Myosin regulatory light polypeptide 9 (MYL9) in Sus scrofa [P29269]

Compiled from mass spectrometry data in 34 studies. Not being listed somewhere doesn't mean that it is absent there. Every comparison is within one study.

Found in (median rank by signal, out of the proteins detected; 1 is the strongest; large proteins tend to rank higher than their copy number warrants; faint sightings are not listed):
artery	#20 of 2100 (1 study)
jejunum (Sus scrofa domesticus with Porcine epidemic diarrhea virus)	#27 of 1300 (1 study)
jejunum	#49 of 1300 (1 study)
proximal colon	#120 of 3500 (1 study)
cecum	#140 of 3500 (1 study)
distal colon	#150 of 3200 (1 study)
jejunum	#180 of 3500 (1 study)
lung	#210 of 4600 (1 study)
stomach fundus	#220 of 2400 (1 study)
small intestine submucosa	#170 of 1300 (1 study)
Sertoli cells	#39 of 59 (1 study)
lung lower lobe	#300 of 3200 (1 study)
lung upper lobe	#300 of 2900 (1 study)
adenohypophysis	#320 of 2600 (1 study)
stomach pylorus	#340 of 3000 (1 study)
maxillary alveolar bone	#150 of 430 (1 study)
fermented sausage (Sus scrofa with Lactococcus lactis)	#380 of 1900 (1 study)
mandibular alveolar bone	#180 of 400 (1 study)
lung	#610 of 4200 (2 studies, 580 to 640)
blood plasma	#340 of 1000 (1 study)
granulosa cells	#610 of 3100 (1 study)
vocal fold	#520 of 1600 (1 study)
right ventricle	#970 of 5000 (1 study)
left ventricle	#970 of 5000 (1 study)
right atrium	#1100 of 5200 (1 study)
duodenum	#910 of 3500 (1 study)
ileum	#890 of 3300 (1 study)
heart	#710 of 2000 (2 studies, 620 to 800)
endometrium	#1100 of 5100 (1 study)
glomerulus	#630 of 1400 (1 study)
skeletal muscle	#910 of 2600 (2 studies, 660 to 1200)
left atrium	#1300 of 5200 (1 study)
breast	#1000 of 2200 (1 study)
longissimus dorsi muscle	#1600 of 5100 (1 study)
heart left ventricle	#1200 of 2400 (2 studies, 610 to 1700)
pancreas	#2000 of 6500 (2 studies, 1200 to 2800)
muscle satellite cells	#1400 of 2700 (1 study)
anterior pituitary cells	#2700 of 6400 (1 study)
WSL cells	#2100 of 3600 (1 study)
liver	#2200 of 3700 (2 studies, 1300 to 3100)

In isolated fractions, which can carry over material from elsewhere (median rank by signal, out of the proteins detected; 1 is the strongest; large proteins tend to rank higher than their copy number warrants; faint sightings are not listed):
stomach, extracellular matrix	#4 of 560 (1 study)
stomach, decellularized extracellular matrix	#6 of 310 (1 study)
artery, decellularized extracellular matrix	#79 of 2400 (1 study)
small intestine, extracellular matrix	#49 of 700 (1 study)
small intestine, decellularized extracellular matrix	#92 of 320 (1 study)

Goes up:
PEDV infection vs uninfected control — jejunum of 7-day-old piglets — 1.5x (n=7)
differentiated vs proliferating, DMD — satellite cells isolated from skeletal muscle of 3-day-old pigs and expanded in culture — 2.6x (n=4)

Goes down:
abdominal sepsis with early APRV vs sham laparotomy — blood plasma of female Yorkshire pigs depleted of abundant proteins, 36 h into the experiment — 4.2x (n=4)
postnatal day 1 vs adult — liver microsomes of Göttingen minipigs — 2.3x (n=4)